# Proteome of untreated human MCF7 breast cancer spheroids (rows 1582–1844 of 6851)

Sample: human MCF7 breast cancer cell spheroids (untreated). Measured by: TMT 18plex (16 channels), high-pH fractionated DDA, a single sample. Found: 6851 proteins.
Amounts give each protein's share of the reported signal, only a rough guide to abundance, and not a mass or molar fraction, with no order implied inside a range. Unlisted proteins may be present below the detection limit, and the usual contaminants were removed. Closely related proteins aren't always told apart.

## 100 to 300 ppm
ABCF2 (ATP-binding cassette sub-family F member 2); ACADSB (Short/branched chain specific acyl-CoA dehydrogenase, mitochondrial); ADSS2 (Adenylosuccinate synthetase isozyme 2); ARHGAP35 (Rho GTPase-activating protein 35); ATP2A3 (Sarcoplasmic/endoplasmic reticulum calcium ATPase 3); ATP6V1E1 (V-type proton ATPase subunit E 1); AUP1 (Lipid droplet-regulating VLDL assembly factor AUP1); B3GAT3 (Galactosylgalactosylxylosylprotein 3-beta-glucuronosyltransferase 3); BAIAP2 (BAR/IMD domain-containing adapter protein 2); BPNT2 (Golgi-resident adenosine 3',5'-bisphosphate 3'-phosphatase); CAPG (Macrophage-capping protein); CD44 (CD44 antigen); CELF1 (CUGBP Elav-like family member 1); CERS2 (Ceramide synthase 2); CHD2 (Chromodomain-helicase-DNA-binding protein 2); CLASP1 (CLIP-associating protein 1); CLIP1 (CAP-Gly domain-containing linker protein 1); CNPY3 (Protein canopy homolog 3); CTCF (Transcriptional repressor CTCF); DDAH2 (Putative hydrolase DDAH2); DNAJC9 (DnaJ homolog subfamily C member 9); EPCAM (Epithelial cell adhesion molecule); EXOC2 (Exocyst complex component 2); F11R (Junctional adhesion molecule A); FAHD1 (Oxaloacetate tautomerase FAHD1, mitochondrial); FAM114A1 (Protein NOXP20); FAM91A1 (Protein FAM91A1); FDPS (Farnesyl pyrophosphate synthase).
FDX1 (Adrenodoxin, mitochondrial); G3BP2 (Ras GTPase-activating protein-binding protein 2); GAR1 (H/ACA ribonucleoprotein complex subunit 1); GLO1 (Lactoylglutathione lyase); GLRX3 (Glutaredoxin-3); GMPPA (Mannose-1-phosphate guanylyltransferase regulatory subunit alpha); GNL2 (Nucleolar GTP-binding protein 2); GNS (N-acetylglucosamine-6-sulfatase); GOLPH3 (Golgi phosphoprotein 3); HDGFL3 (Hepatoma-derived growth factor-related protein 3); HDHD3 (Haloacid dehalogenase-like hydrolase domain-containing protein 3); HEBP2 (Heme-binding protein 2); HNRNPF (Heterogeneous nuclear ribonucleoprotein F); HSD17B10 (3-hydroxyacyl-CoA dehydrogenase type-2); IKBIP (Inhibitor of nuclear factor kappa-B kinase-interacting protein); INTS1 (Integrator complex subunit 1); IRF2BPL (Probable E3 ubiquitin-protein ligase IRF2BPL); KIF11 (Kinesin-like protein KIF11); KIF13B (Kinesin-like protein KIF13B); LACTB2 (Endoribonuclease LACTB2); LIG3 (DNA ligase 3); LRP1 (Prolow-density lipoprotein receptor-related protein 1); LRSAM1 (E3 ubiquitin-protein ligase LRSAM1); MAGT1 (Dolichyl-diphosphooligosaccharide--protein glycosyltransferase subunit MAGT1); MAN1B1 (Endoplasmic reticulum mannosyl-oligosaccharide 1,2-alpha-mannosidase); MAP7 (Ensconsin); MAPK3 (Mitogen-activated protein kinase 3); MAPT (Microtubule-associated protein tau).
MRPS27 (Small ribosomal subunit protein mS27); MTCH1 (Mitochondrial carrier homolog 1); MYCBP (c-Myc-binding protein); MYDGF (Myeloid-derived growth factor); NCAPG (Condensin complex subunit 3); NCOA5 (Nuclear receptor coactivator 5); NDUFB6 (NADH dehydrogenase [ubiquinone] 1 beta subcomplex subunit 6); NEMF (Ribosome quality control complex subunit NEMF); NUDCD3 (NudC domain-containing protein 3); NUP160 (Nuclear pore complex protein Nup160); NUTF2 (Nuclear transport factor 2); OSBPL2 (Oxysterol-binding protein-related protein 2); PARD6B (Partitioning defective 6 homolog beta); PCYT1A (Choline-phosphate cytidylyltransferase A); PDLIM5 (PDZ and LIM domain protein 5); PEF1 (Peflin); PGK2 (Phosphoglycerate kinase 2); PHF5A (PHD finger-like domain-containing protein 5A); PRP4K (Serine/threonine-protein kinase PRP4 homolog); PSMB3 (Proteasome subunit beta type-3); PSMD14 (26S proteasome non-ATPase regulatory subunit 14); PSMD8 (26S proteasome non-ATPase regulatory subunit 8); PTGES2 (Prostaglandin E synthase 2); QNG1 (Queuosine 5'-phosphate N-glycosylase/hydrolase); RAVER1 (Ribonucleoprotein PTB-binding 1); RBM34 (RNA-binding protein 34); RFC2 (Replication factor C subunit 2); RIF1 (Telomere-associated protein RIF1).
RNH1 (Ribonuclease inhibitor); RPS12 (Small ribosomal subunit protein eS12); SEC23A (Protein transport protein Sec23A); SEL1L (Protein sel-1 homolog 1); SH3GL1 (Endophilin-A2); SNRPB2 (U2 small nuclear ribonucleoprotein B''); SPTLC1 (Serine palmitoyltransferase 1); SRP9 (Signal recognition particle 9 kDa protein); SRRM1 (Serine/arginine repetitive matrix protein 1); SRSF4 (Serine/arginine-rich splicing factor 4); SURF6 (Surfeit locus protein 6); TEX10 (Testis-expressed protein 10); TGOLN2 (Trans-Golgi network integral membrane protein 2); THBS1 (Thrombospondin-1); TLK2 (Serine/threonine-protein kinase tousled-like 2); TMED7 (Transmembrane emp24 domain-containing protein 7); TMEM214 (Transmembrane protein 214); TSR1 (Pre-rRNA-processing protein TSR1 homolog); UBE2O ((E3-independent) E2 ubiquitin-conjugating enzyme); UBE3C (Ubiquitin-protein ligase E3C); UBR5 (E3 ubiquitin-protein ligase UBR5); UFC1 (Ubiquitin-fold modifier-conjugating enzyme 1); VASP (Vasodilator-stimulated phosphoprotein); WDR3 (WD repeat-containing protein 3).

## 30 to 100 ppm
ABHD12 (Lysophosphatidylserine lipase ABHD12); ACADM (Medium-chain specific acyl-CoA dehydrogenase, mitochondrial); ACAT1 (Acetyl-CoA acetyltransferase, mitochondrial); ACOX1 (Peroxisomal acyl-coenzyme A oxidase 1); AGL (Glycogen debranching enzyme); AGO2 (Protein argonaute-2); AIMP2 (Aminoacyl tRNA synthase complex-interacting multifunctional protein 2); ANKHD1 (Ankyrin repeat and KH domain-containing protein 1); ANLN (Anillin); ANO10 (Anoctamin-10); ATRX (Transcriptional regulator ATRX); BDH1 (D-beta-hydroxybutyrate dehydrogenase, mitochondrial); BOP1 (Ribosome biogenesis protein BOP1); CAPS (Calcyphosin); CCDC9 (Coiled-coil domain-containing protein 9); CD276 (CD276 antigen); CD2AP (CD2-associated protein); CD63 (CD63 antigen); CHERP (Calcium homeostasis endoplasmic reticulum protein); CISD1 (CDGSH iron-sulfur domain-containing protein 1); CLCC1 (Chloride channel CLIC-like protein 1).
COG3 (Conserved oligomeric Golgi complex subunit 3); COLGALT1 (Procollagen galactosyltransferase 1); COPS3 (COP9 signalosome complex subunit 3); CPSF3 (Cleavage and polyadenylation specificity factor subunit 3); CSNK2A2 (Casein kinase II subunit alpha'); CYB5A (Cytochrome b5); DBN1 (Drebrin); DBT (Lipoamide acyltransferase component of branched-chain alpha-keto acid dehydrogenase complex, mitochondrial); DDX50 (ATP-dependent RNA helicase DDX50); DHCR24 (Delta(24)-sterol reductase); DHX30 (ATP-dependent RNA helicase DHX30); DIS3 (Exosome complex exonuclease RRP44); DLG1 (Disks large homolog 1); DNAAF5 (Dynein axonemal assembly factor 5); DNAJC2 (DnaJ homolog subfamily C member 2); DNAJC5 (DnaJ homolog subfamily C member 5); DNMBP (Dynamin-binding protein); DTD1 (D-aminoacyl-tRNA deacylase 1); DUSP3 (Dual specificity protein phosphatase 3); EHD4 (EH domain-containing protein 4); EPB41L1 (Band 4.1-like protein 1).
ERGIC3 (Endoplasmic reticulum-Golgi intermediate compartment protein 3); ESRP2 (Epithelial splicing regulatory protein 2); EXOC5 (Exocyst complex component 5); FKBP2 (Peptidyl-prolyl cis-trans isomerase FKBP2); FMR1 (Fragile X messenger ribonucleoprotein 1); FXR1 (RNA-binding protein FXR1); FXR2 (RNA-binding protein FXR2); FYCO1 (FYVE and coiled-coil domain-containing protein 1); GAK (Cyclin-G-associated kinase); GALK1 (Galactokinase); GCC2 (GRIP and coiled-coil domain-containing protein 2); GFUS (GDP-L-fucose synthase); GNL3 (Guanine nucleotide-binding protein-like 3); GPKOW (G-patch domain and KOW motifs-containing protein); GRHPR (Glyoxylate reductase/hydroxypyruvate reductase); HAGH (Hydroxyacylglutathione hydrolase, mitochondrial); HARS2 (Histidine--tRNA ligase, mitochondrial); HLTF (Helicase-like transcription factor); HNRNPA0 (Heterogeneous nuclear ribonucleoprotein A0); HSD17B12 (Very-long-chain 3-oxoacyl-CoA reductase); ILKAP (Integrin-linked kinase-associated serine/threonine phosphatase 2C).
IREB2 (Iron-responsive element-binding protein 2); KDM2A (Lysine-specific demethylase 2A); KIF4A (Chromosome-associated kinesin KIF4A); KRR1 (KRR1 small subunit processome component homolog); KYAT3 (Kynurenine--oxoglutarate transaminase 3); KYNU (Kynureninase); LACTB (Serine beta-lactamase-like protein LACTB, mitochondrial); LBR (Delta(14)-sterol reductase LBR); LRRC47 (Leucine-rich repeat-containing protein 47); LSM4 (U6 snRNA-associated Sm-like protein LSm4); LUZP1 (Leucine zipper protein 1); MAVS (Mitochondrial antiviral-signaling protein); MBD3 (Methyl-CpG-binding domain protein 3); MDN1 (Midasin); METTL13 (eEF1A lysine and N-terminal methyltransferase); MMS19 (MMS19 nucleotide excision repair protein homolog); MRPL39 (Large ribosomal subunit protein mL39); MVD (Diphosphomevalonate decarboxylase); NACA (Nascent polypeptide-associated complex subunit alpha); NDUFAB1 (Acyl carrier protein, mitochondrial); NDUFV2 (NADH dehydrogenase [ubiquinone] flavoprotein 2, mitochondrial).
NEDD8 (Ubiquitin-like protein NEDD8); NELFB (Negative elongation factor B); NHLRC2 (NHL repeat-containing protein 2); NIF3L1 (NIF3-like protein 1); NOL11 (Nucleolar protein 11); NRAS (GTPase NRas); NUDT5 (ADP-sugar pyrophosphatase); NUP188 (Nucleoporin NUP188); OGT (UDP-N-acetylglucosamine--peptide N-acetylglucosaminyltransferase 110 kDa subunit); OPTN (Optineurin); OXR1 (Oxidation resistance protein 1); PACS1 (Phosphofurin acidic cluster sorting protein 1); PAIP1 (Polyadenylate-binding protein-interacting protein 1); PBXIP1 (Pre-B-cell leukemia transcription factor-interacting protein 1); PCM1 (Pericentriolar material 1 protein); PIGS (GPI-anchor transamidase component PIGS); PPP1R10 (Serine/threonine-protein phosphatase 1 regulatory subunit 10); PRPF4 (U4/U6 small nuclear ribonucleoprotein Prp4); PSMB1 (Proteasome subunit beta type-1); PSMD4 (26S proteasome non-ATPase regulatory subunit 4); PTGFRN (Prostaglandin F2 receptor negative regulator).
PTPN12 (Tyrosine-protein phosphatase non-receptor type 12); PTPRK (Receptor-type tyrosine-protein phosphatase kappa); RAB11FIP1 (Rab11 family-interacting protein 1); RAB5C (Ras-related protein Rab-5C); RABL6 (Rab-like protein 6); RACGAP1 (Rac GTPase-activating protein 1); RANBP3 (Ran-binding protein 3); RIC8A (Chaperone Ric-8A); RPL23 (Large ribosomal subunit protein uL14); RPL32 (Large ribosomal subunit protein eL32); RPS14 (Small ribosomal subunit protein uS11); RRM2 (Ribonucleoside-diphosphate reductase subunit M2); RRP1B (Ribosomal RNA processing protein 1 homolog B); RRP9 (U3 small nucleolar RNA-interacting protein 2); SEC23IP (SEC23-interacting protein); SLC1A5 (Neutral amino acid transporter B(0)); SLC25A10 (Mitochondrial dicarboxylate carrier); SMARCE1 (SWI/SNF-related matrix-associated actin-dependent regulator of chromatin subfamily E member 1); SRPK1 (SRSF protein kinase 1); SRSF11 (Serine/arginine-rich splicing factor 11); STAT3 (Signal transducer and activator of transcription 3).
STK10 (Serine/threonine-protein kinase 10); STOM (Stomatin); STX12 (Syntaxin-12); SYPL1 (Synaptophysin-like protein 1); TACO1 (Translational activator of cytochrome c oxidase 1); TAOK1 (Serine/threonine-protein kinase TAO1); TBC1D23 (TBC1 domain family member 23); THUMPD3 (tRNA (guanine(6)-N(2))-methyltransferase THUMP3); TIPRL (TIP41-like protein); TLE3 (Transducin-like enhancer protein 3); TM9SF3 (Transmembrane 9 superfamily member 3); TRPS1 (Zinc finger transcription factor Trps1); TRRAP (Transformation/transcription domain-associated protein); TSNAX (Translin-associated protein X); TST (Thiosulfate sulfurtransferase); TTC39A (Tetratricopeptide repeat protein 39A); TUBGCP2 (Gamma-tubulin complex component 2); TXNL1 (Thioredoxin-like protein 1); UBE4B (Ubiquitin conjugation factor E4 B); UCHL5 (Ubiquitin carboxyl-terminal hydrolase isozyme L5); UHRF1 (E3 ubiquitin-protein ligase UHRF1).
VAV2 (Guanine nucleotide exchange factor VAV2); VCPIP1 (Deubiquitinating protein VCPIP1); VMP1 (Vacuole membrane protein 1); VPS33B (Vacuolar protein sorting-associated protein 33B); WDR44 (WD repeat-containing protein 44); WFS1 (Wolframin); YME1L1 (ATP-dependent zinc metalloprotease YME1L1); YTHDC1 (YTH domain-containing protein 1).